Hordeum vulgare A0A287PSF7 (Uncharacterized protein)

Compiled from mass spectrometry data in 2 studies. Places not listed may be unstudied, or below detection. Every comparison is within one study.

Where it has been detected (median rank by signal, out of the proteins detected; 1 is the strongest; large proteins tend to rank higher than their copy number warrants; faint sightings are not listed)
  root tip — #54 of 3900 (1 study)
  root — #410 of 1900 (1 study)
  shoot — #460 of 1800 (1 study)

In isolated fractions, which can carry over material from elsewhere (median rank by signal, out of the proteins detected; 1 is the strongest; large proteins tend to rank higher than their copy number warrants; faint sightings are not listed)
  root tip, chromosome-depleted fraction — #320 of 4200 (1 study)
  root tip, chromosomes — #430 of 3400 (1 study)